VIT_08s0007g00530, Uncharacterized protein, chloroplastic, Vitis vinifera

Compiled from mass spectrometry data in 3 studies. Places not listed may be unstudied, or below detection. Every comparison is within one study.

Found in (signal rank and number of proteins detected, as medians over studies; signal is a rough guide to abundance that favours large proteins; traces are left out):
* leaf petiole — no. 66 of 3900 (1 study)
* leaf — no. 70 of 2900 (1 study)
* leaf petiole (Vitis vinifera with Grapevine red blotch virus) — no. 84 of 4000 (1 study)
* leaf (Vitis vinifera with Grapevine red blotch virus) — no. 80 of 3000 (1 study)
* young leaf — no. 78 of 2400 (1 study)
* young leaf (Vitis vinifera with Grapevine red blotch virus) — no. 91 of 2400 (1 study)
* berry skin (Vitis vinifera with Vitis labrusca) — no. 170 of 820 (1 study)
* berry skin (Vitis vinifera with Vitis berlandieri with Vitis riparia) — no. 280 of 1000 (1 study)
* berry mesocarp — no. 430 of 1400 (1 study)
* berry skin — no. 440 of 1000 (1 study)

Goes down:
* veraison vs pre-veraison — berry mesocarp of Niagara Rosada grapevine — 2.2x (n=3)
* post-veraison vs pre-veraison — berry mesocarp of Niagara Rosada grapevine — 2.8x (n=3)